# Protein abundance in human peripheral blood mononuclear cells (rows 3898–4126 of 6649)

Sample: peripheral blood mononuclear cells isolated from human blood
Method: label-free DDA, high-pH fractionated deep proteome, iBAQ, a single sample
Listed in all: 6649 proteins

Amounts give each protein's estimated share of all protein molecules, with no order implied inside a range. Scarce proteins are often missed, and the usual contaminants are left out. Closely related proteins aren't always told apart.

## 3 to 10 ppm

| gene name | name |
| --- | --- |
| ABCB7 | Iron-sulfur clusters transporter ABCB7, mitochondrial |
| ABHD17A | Alpha/beta hydrolase domain-containing protein 17A |
| ABLIM3 | Actin-binding LIM protein 3 |
| ADAMDEC1 | ADAM DEC1 |
| AGR2 | Anterior gradient protein 2 homolog |
| AKAP8L | A-kinase anchor protein 8-like |
| ALCAM | CD166 antigen |
| ALG10/ALG10B | Dol-P-Glc:Glc(2)Man(9)GlcNAc(2)-PP-Dol alpha-1,2-glucosyltransferase |
| ALG5 | Dolichyl-phosphate beta-glucosyltransferase |
| AMDHD2 | N-acetylglucosamine-6-phosphate deacetylase |
| ARHGAP10 | Rho GTPase-activating protein 10 |
| ARHGAP27 | Rho GTPase-activating protein 27 |
| ARIH1 | E3 ubiquitin-protein ligase ARIH1 |
| ARL6IP4 | ADP-ribosylation factor-like protein 6-interacting protein 4 |
| ARPC1A | Actin-related protein 2/3 complex subunit 1A |
| BCS1L | Mitochondrial chaperone BCS1 |
| BNIP3L/BNIP3 | BCL2/adenovirus E1B 19 kDa protein-interacting protein 3-like |
| C11orf68 | UPF0696 protein C11orf68 |
| C7orf25 | UPF0415 protein C7orf25 |
| C8orf82 | UPF0598 protein C8orf82 |
| CAMK4 | Calcium/calmodulin-dependent protein kinase type IV |
| CARM1 | Histone-arginine methyltransferase CARM1 |
| CARMIL1 | F-actin-uncapping protein LRRC16A |
| CASP7 | Caspase-7 |
| CCDC88A | Girdin |
| CCDC9B | Coiled-coil domain-containing protein 9B |
| CD7 | T-cell antigen CD7 |
| CDC16 | Cell division cycle protein 16 homolog |
| CDK9 | Cyclin-dependent kinase 9 |
| CETN2 | Centrin-2 |
| CHCHD6 | MICOS complex subunit MIC25 |
| CHM | Rab proteins geranylgeranyltransferase component A 1 |
| CLIC2 | Chloride intracellular channel protein 2 |
| CLPB | Mitochondrial disaggregase |
| CMPK2 | UMP-CMP kinase 2, mitochondrial |
| CNOT2 | CCR4-NOT transcription complex subunit 2 |
| CNOT9 | CCR4-NOT transcription complex subunit 9 |
| COMTD1 | Catechol O-methyltransferase domain-containing protein 1 |
| CRACR2A | EF-hand calcium-binding domain-containing protein 4B |
| CRYBG1 | Beta/gamma crystallin domain-containing protein 1 |
| CSTF2T | Cleavage stimulation factor subunit 2 tau variant |
| CTDSPL | CTD small phosphatase-like protein |
| CXCR4 | C-X-C chemokine receptor type 4 |
| CYTH4 | Cytohesin-4 |
| DCAF11 | DDB1- and CUL4-associated factor 11 |
| DDB2 | DNA damage-binding protein 2 |
| DDX27 | Probable ATP-dependent RNA helicase DDX27 |
| DENND2C | DENN domain-containing protein 2C |
| DENND4A | C-myc promoter-binding protein |
| DHX29 | ATP-dependent RNA helicase DHX29 |
| DHX38 | Pre-mRNA-splicing factor ATP-dependent RNA helicase PRP16 |
| DIS3L2 | DIS3-like exonuclease 2 |
| DNAJB12 | DnaJ homolog subfamily B member 12 |
| DNAJC1 | DnaJ homolog subfamily C member 1 |
| DTD2 | D-aminoacyl-tRNA deacylase 2 |
| EFEMP1 | EGF-containing fibulin-like extracellular matrix protein 1 |
| EGF | Pro-epidermal growth factor |
| EMC2 | ER membrane protein complex subunit 2 |
| EMG1 | Ribosomal RNA small subunit methyltransferase NEP1 |
| EXOC3L2 | Exocyst complex component 3-like protein 2 |
| EXOC3L4 | Exocyst complex component 3-like protein 4 |
| EXOC6 | Exocyst complex component 6 |
| EXOSC5 | Exosome complex component RRP46 |
| F12 | Coagulation factor XII |
| FAM169A | Soluble lamin-associated protein of 75 kDa |
| FCHSD1 | F-BAR and double SH3 domains protein 1 |
| FIBP | Acidic fibroblast growth factor intracellular-binding protein |
| FOXK1 | Forkhead box protein K1 |
| FUCA1 | Tissue alpha-L-fucosidase |
| FXYD5 | FXYD domain-containing ion transport regulator 5 |
| GIGYF2 | GRB10-interacting GYF protein 2 |
| GIPC3 | PDZ domain-containing protein GIPC3 |
| GMEB1 | Glucocorticoid modulatory element-binding protein 1 |
| GNPDA2 | Glucosamine-6-phosphate deaminase 2 |
| GOLGA1 | Golgin subfamily A member 1 |
| GOLGA5 | Golgin subfamily A member 5 |
| GOLGA7 | Golgin subfamily A member 7 |
| GPAA1 | GPI-anchor transamidase component GPAA1 |
| GTF2F1 | General transcription factor IIF subunit 1 |
| GYPC | Glycophorin-C |
| HGH1 | Protein HGH1 homolog |
| HIP1 | Huntingtin-interacting protein 1 |
| HLA-DOA | HLA class II histocompatibility antigen, DO alpha chain |
| HMGN3 | High mobility group nucleosome-binding domain-containing protein 3 |
| HSPA13 | Heat shock 70 kDa protein 13 |
| HSPBP1 | Hsp70-binding protein 1 |
| IDUA | Alpha-L-iduronidase |
| INTS13 | Integrator complex subunit 13 |
| IPCEF1 | Interactor protein for cytohesin exchange factors 1 |
| IPO4 | Importin-4 |
| ITCH | E3 ubiquitin-protein ligase Itchy homolog |
| JAK3 | Tyrosine-protein kinase JAK3 |
| JMJD6 | Bifunctional arginine demethylase and lysyl-hydroxylase JMJD6 |
| KCMF1 | E3 ubiquitin-protein ligase KCMF1 |
| KLF13 | Krueppel-like factor 13 |
| KMT5A | N-lysine methyltransferase KMT5A |
| KSR1 | Kinase suppressor of Ras 1 |
| L2HGDH | L-2-hydroxyglutarate dehydrogenase, mitochondrial |
| LEO1 | RNA polymerase-associated protein LEO1 |
| LGMN | Legumain |
| LILRA3 | Leukocyte immunoglobulin-like receptor subfamily A member 3 |
| LPGAT1 | Acyl-CoA:lysophosphatidylglycerol acyltransferase 1 |
| LRRC32 | Transforming growth factor beta activator LRRC32 |
| MAD1L1 | Mitotic spindle assembly checkpoint protein MAD1 |
| MANBA | Beta-mannosidase |
| MAP3K2 | Mitogen-activated protein kinase kinase kinase 2 |
| MARCHF5 | E3 ubiquitin-protein ligase MARCHF5 |
| MAZ | Myc-associated zinc finger protein |
| MICU1 | Calcium uptake protein 1, mitochondrial |
| MLYCD | Malonyl-CoA decarboxylase, mitochondrial |
| MOB3C | MOB kinase activator 3C |
| MORC3 | MORC family CW-type zinc finger protein 3 |
| MORF4L1 | Mortality factor 4-like protein 1 |
| MPEG1 | Macrophage-expressed gene 1 protein |
| MPG | DNA-3-methyladenine glycosylase |
| MRPL58 | Large ribosomal subunit protein mL62 |
| MRPL9 | Large ribosomal subunit protein bL9m |
| MTOR | Serine/threonine-protein kinase mTOR |
| MVK | Mevalonate kinase |
| MYOF | Myoferlin |
| NBN | Nibrin |
| NDRG2 | Protein NDRG2 |
| NGLY1 | Peptide-N(4)-(N-acetyl-beta-glucosaminyl)asparagine amidase |
| NIPBL | Nipped-B-like protein |
| NMD3 | 60S ribosomal export protein NMD3 |
| NMNAT1 | Nicotinamide/nicotinic acid mononucleotide adenylyltransferase 1 |
| NMRAL1 | NmrA-like family domain-containing protein 1 |
| NMRK1 | Nicotinamide riboside kinase 1 |
| NOP16 | Nucleolar protein 16 |
| NR2C2 | Nuclear receptor subfamily 2 group C member 2 |
| NSMCE2 | E3 SUMO-protein ligase NSE2 |
| NUDCD1 | NudC domain-containing protein 1 |
| NUDT19 | Acyl-coenzyme A diphosphatase NUDT19 |
| OGA | Protein O-GlcNAcase |
| PAAF1 | Proteasomal ATPase-associated factor 1 |
| PARD3 | Partitioning defective 3 homolog |
| PBRM1 | Protein polybromo-1 |
| PCSK6 | Proprotein convertase subtilisin/kexin type 6 |
| PDCD11 | Protein RRP5 homolog |
| PDGFC | Platelet-derived growth factor C |
| PDPR | Pyruvate dehydrogenase phosphatase regulatory subunit, mitochondrial |
| PFN2 | Profilin-2 |
| PHACTR2 | Phosphatase and actin regulator 2 |
| PIH1D1 | PIH1 domain-containing protein 1 |
| PIK3C3 | Phosphatidylinositol 3-kinase catalytic subunit type 3 |
| PIK3CB | Phosphatidylinositol 4,5-bisphosphate 3-kinase catalytic subunit beta isoform |
| PIK3CG | Phosphatidylinositol 4,5-bisphosphate 3-kinase catalytic subunit gamma isoform |
| PLBD1 | Phospholipase B-like 1 |
| PLD4 | 5'-3' exonuclease PLD4 |
| PLOD3 | Multifunctional procollagen lysine hydroxylase and glycosyltransferase LH3 |
| PLXNA4 | Plexin-A4 |
| PNPLA6 | Patatin-like phospholipase domain-containing protein 6 |
| PPP4R1 | Serine/threonine-protein phosphatase 4 regulatory subunit 1 |
| PQBP1 | Polyglutamine-binding protein 1 |
| PRPF39 | Pre-mRNA-processing factor 39 |
| PSD4 | PH and SEC7 domain-containing protein 4 |
| PTEN | Phosphatidylinositol 3,4,5-trisphosphate 3-phosphatase and dual-specificity protein phosphatase PTEN |
| QSOX1 | Sulfhydryl oxidase 1 |
| RAB2B | Ras-related protein Rab-2B |
| RBBP5 | Retinoblastoma-binding protein 5 |
| REEP3 | Receptor expression-enhancing protein 3 |
| RFC5 | Replication factor C subunit 5 |
| RGS6 | Regulator of G-protein signaling 6 |
| RMC1 | Regulator of MON1-CCZ1 complex |
| RMND5A | E3 ubiquitin-protein transferase RMND5A |
| RNF2 | E3 ubiquitin-protein ligase RING2 |
| RNF41 | E3 ubiquitin-protein ligase NRDP1 |
| RPIA | Ribose-5-phosphate isomerase |
| RPS19BP1 | Active regulator of SIRT1 |
| SAAL1 | Protein SAAL1 |
| SBF1 | Myotubularin-related protein 5 |
| SCARF1 | Scavenger receptor class F member 1 |
| SCRN2 | Secernin-2 |
| SETD3 | Actin-histidine N-methyltransferase |
| SFXN5 | Sideroflexin-5 |
| SGK3 | Serine/threonine-protein kinase Sgk3 |
| SH2D2A | SH2 domain-containing protein 2A |
| SHC1 | SHC-transforming protein 1 |
| SLC18A2 | Synaptic vesicular amine transporter |
| SLC25A40 | Mitochondrial glutathione transporter SLC25A40 |
| SLC35E1 | Solute carrier family 35 member E1 |
| SLC4A1 | Band 3 anion transport protein |
| SLC67A1 | Solute carrier family 67 member A1 |
| SLC6A4 | Sodium-dependent serotonin transporter |
| SMC4 | Structural maintenance of chromosomes protein 4 |
| SMIM7 | Small integral membrane protein 7 |
| SMU1 | WD40 repeat-containing protein SMU1 |
| SNX4 | Sorting nexin-4 |
| SORL1 | Sortilin-related receptor |
| SORT1 | Sortilin |
| SRGAP2 | SLIT-ROBO Rho GTPase-activating protein 2 |
| STX10 | Syntaxin-10 |
| TAB2 | TGF-beta-activated kinase 1 and MAP3K7-binding protein 2 |
| TCF25 | Ribosome quality control complex subunit TCF25 |
| TCP11L1 | T-complex protein 11-like protein 1 |
| TDRKH | Tudor and KH domain-containing protein |
| TEX10 | Testis-expressed protein 10 |
| TFRC | Transferrin receptor protein 1 |
| THG1L | Probable tRNA(His) guanylyltransferase |
| THOC2 | THO complex subunit 2 |
| TM6SF1 | Transmembrane 6 superfamily member 1 |
| TMEM97 | Sigma intracellular receptor 2 |
| TNIP2 | TNFAIP3-interacting protein 2 |
| TNS1 | Tensin-1 |
| TRAPPC8 | Trafficking protein particle complex subunit 8 |
| TRIP12 | E3 ubiquitin-protein ligase TRIP12 |
| TRPC6 | Short transient receptor potential channel 6 |
| TRPV2 | Transient receptor potential cation channel subfamily V member 2 |
| TUT7 | Terminal uridylyltransferase 7 |
| TXNIP | Thioredoxin-interacting protein |
| UAP1L1 | UDP-N-acetylhexosamine pyrophosphorylase-like protein 1 |
| UBAC1 | Ubiquitin-associated domain-containing protein 1 |
| UBE4A | Ubiquitin conjugation factor E4 A |
| UGCG | Ceramide glucosyltransferase |
| UGDH | UDP-glucose 6-dehydrogenase |
| USP4 | Ubiquitin carboxyl-terminal hydrolase 4 |
| UTP14A | U3 small nucleolar RNA-associated protein 14 homolog A |
| VAV3 | Guanine nucleotide exchange factor VAV3 |
| VPS41 | Vacuolar protein sorting-associated protein 41 homolog |
| VPS50 | Syndetin |
| WDR11 | WD repeat-containing protein 11 |
| WDR33 | pre-mRNA 3' end processing protein WDR33 |
| WDR48 | WD repeat-containing protein 48 |
| WDR89 | WD repeat-containing protein 89 |
| YTHDF2 | YTH domain-containing family protein 2 |
| ZFAND1 | AN1-type zinc finger protein 1 |
| ZFP91 | E3 ubiquitin-protein ligase ZFP91 |
| ZNRF2 | E3 ubiquitin-protein ligase ZNRF2 |
| ZRANB2 | Zinc finger Ran-binding domain-containing protein 2 |